Mus musculus Selp (P-selectin) [Q01102]

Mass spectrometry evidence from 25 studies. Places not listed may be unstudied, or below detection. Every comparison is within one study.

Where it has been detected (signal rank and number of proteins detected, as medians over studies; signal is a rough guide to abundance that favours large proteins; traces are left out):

peritoneal macrophages; rank 1200 of 6800 (1 study)
peritoneal exudate cells; rank 1700 of 4700 (1 study)
bone marrow inflammatory monocytes; rank 2500 of 6700 (1 study)
lung; rank 3000 of 7700 (4 studies, 800 to 3800)
peritoneal mast cells; rank 2500 of 4700 (1 study)
lineage-negative bone marrow cells; rank 2600 of 4000 (1 study)
liver sinusoidal endothelial cells; rank 3300 of 6500 (1 study)
aorta; rank 2800 of 4800 (1 study)
spleen; rank 3700 of 8200 (6 studies, 3200 to 5800)
bone marrow; rank 3700 of 7600 (2 studies, 3600 to 3900)
thoracic aorta; rank 4000 of 7900 (1 study)
forearm bone; rank 3600 of 6400 (1 study)
femur; rank 4100 of 6200 (1 study)

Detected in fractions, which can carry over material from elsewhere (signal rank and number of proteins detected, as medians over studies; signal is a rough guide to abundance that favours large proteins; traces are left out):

dermal microvascular endothelial cells, extracellular vesicles; rank 760 of 3300 (1 study)
small intestinal epithelial cells, membranes; rank 1200 of 6400 (1 study)

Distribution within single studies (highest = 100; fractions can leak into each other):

lung 100

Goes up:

subcutaneous white adipose tissue of male C57BL/6J mice | cold (5 °C) vs thermoneutral (30 °C), 3 weeks | 1.6-fold (n=5)

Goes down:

lung tissue of mice | bleomycin-induced fibrosis at day 28 vs healthy day 0 | 1.7-fold (n=4)
primary hepatocytes isolated from liver of adult male C57BL/6NTac mice and 2D-cultured vs liver of adult male C57BL/6NTac mice | 24 h 2D culture of primary hepatocytes vs whole liver | quantified only in Liver (n=8)

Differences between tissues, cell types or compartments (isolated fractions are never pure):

Mus musculus | lung vs kidney | quantified only in lung (n=3)
Mus musculus nuclear extract | lung vs liver, ZT7 | quantified only in Lung ZT7 (n=3)
Mus musculus nuclear extract | lung vs liver, ZT10 | quantified only in Lung ZT10 (n=3)

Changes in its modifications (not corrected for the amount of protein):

Y764 phosphotyrosine (Q01102): mouse NMuMG mammary epithelial cells stably expressing the indicated construct | Fgfr2 lacking exon 18 vs full-length Fgfr2 | quantified only in Fgfr2-dE18 (n=3)